**APZ42_032512 – Leucine-rich repeat-containing protein 59, Daphnia magna**

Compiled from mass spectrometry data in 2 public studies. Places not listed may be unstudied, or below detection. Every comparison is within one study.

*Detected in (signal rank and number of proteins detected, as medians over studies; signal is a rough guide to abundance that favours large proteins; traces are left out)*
- whole body [rank 1500 of 4400 (1 study)]
- whole organism [rank 1200 of 2300 (1 study)]
- gut [rank 2200 of 5000 (1 study)]